Caenorhabditis elegans fbxl-3 – Putative RNA-binding protein EEED8.10

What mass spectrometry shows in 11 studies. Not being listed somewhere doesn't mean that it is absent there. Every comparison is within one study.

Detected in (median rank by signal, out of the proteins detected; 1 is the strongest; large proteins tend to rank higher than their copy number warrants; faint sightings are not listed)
* young adult	rank 2300 of 5200 (2 studies, 1900 to 2600)
* whole animal	rank 2600 of 5500 (2 studies)
* L4 larva	rank 2800 of 6000 (1 study)
* dauer larva	rank 2100 of 3100 (1 study)
* whole body	rank 3100 of 5300 (2 studies, 2800 to 3500)
* whole organism	rank 3100 of 4900 (2 studies, 3100 to 3200)

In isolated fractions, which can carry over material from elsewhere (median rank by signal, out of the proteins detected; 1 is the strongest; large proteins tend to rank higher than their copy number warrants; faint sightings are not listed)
* whole animal, insoluble fraction	rank 520 of 3900 (1 study)

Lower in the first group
* whole adult Caenorhabditis elegans worms fed E. coli HT115 | tif-1A RNAi vs control RNAi at adult day 12 | 1.5× (n=5)